Protein phosphatase 1D (Ppm1d), Mus musculus [Q9QZ67]

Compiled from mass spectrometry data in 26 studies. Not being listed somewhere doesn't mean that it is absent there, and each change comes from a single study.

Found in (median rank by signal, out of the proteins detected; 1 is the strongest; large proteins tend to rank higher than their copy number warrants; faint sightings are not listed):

- blood myeloid cells | #2200 of 6000 (1 study)
- naive CD4+ T cells | #2100 of 4500 (1 study)
- muscle stem cells | #3400 of 6900 (1 study)
- retina | #3500 of 6800 (2 studies, 2800 to 4200)
- CD4+ T cells | #4300 of 7100 (3 studies, 3500 to 4500)
- CD8+ T cells | #4300 of 6800 (4 studies, 3300 to 5100)
- E0771 cells | #4000 of 6000 (1 study)
- embryonic stem cells | #4300 of 6600 (2 studies, 2900 to 5700)
- B cells | #4400 of 7000 (2 studies, 4100 to 4700)
- pluripotent stem cells | #4900 of 7000 (1 study)
- ovary | #5300 of 7900 (1 study)
- glomeruli | #5900 of 9700 (1 study)
- thymus | #5500 of 8000 (1 study)

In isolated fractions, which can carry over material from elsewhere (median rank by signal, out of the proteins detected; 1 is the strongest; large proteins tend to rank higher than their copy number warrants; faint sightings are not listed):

- C2C12 cells, nucleus | #1500 of 5800 (1 study)
- pluripotent stem cells, chromatin | #1500 of 5600 (1 study)

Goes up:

- sorted male germ cells from mouse testis | zygotene vs leptotene spermatocytes | quantified only in Zygotene (n=3)
- sorted male germ cells from mouse testis | early pachytene vs zygotene spermatocytes | 3.4x (n=3)

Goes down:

- CD19+ B cells sorted from lymph nodes of adult C57BL/6 mice | LPS and IL-4 (24 h) vs naive | 2.1x (n=3)
- B cells purified from lymph nodes of adult C57BL/6 mice | anti-IgM (40 h) vs naive | 1.5x (n=3)
- B cells purified from lymph nodes of adult C57BL/6 mice | anti-IgM + anti-CD40 (40 h) vs naive | 1.6x (n=3)
- B cells purified from lymph nodes of adult C57BL/6 mice | anti-IgM + anti-CD40 + IL-4 (40 h) vs naive | 2x (n=3)
- mouse embryonic fibroblasts with wild-type eIF2α (S/S) | 200 nM halofuginone (5 h) vs untreated, in eIF2α S/S cells | 1.5x (n=2)
- sorted male germ cells from mouse testis | round spermatids vs late diplotene spermatocytes | 2.9x (n=3)

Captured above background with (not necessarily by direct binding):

- mitotic lysate pellet of metaphase-arrested mouse E14Tg2a embryonic stem cells | flow-sorted mitotic chromosomes vs mitotic lysate pellet | 4.3x (n=3)
- streptavidin pull-downs after antibody-targeted ProtA-Turbo biotinylation in mouse embryonic stem cells | H3K9me3-targeted ProtA-Turbo vs IgG-targeted control, in Suv39h wild-type cells | 2.1x (n=2)

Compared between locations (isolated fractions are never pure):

- mouse neural stem cells | nucleus vs whole cell input | 2.1x higher (n=4)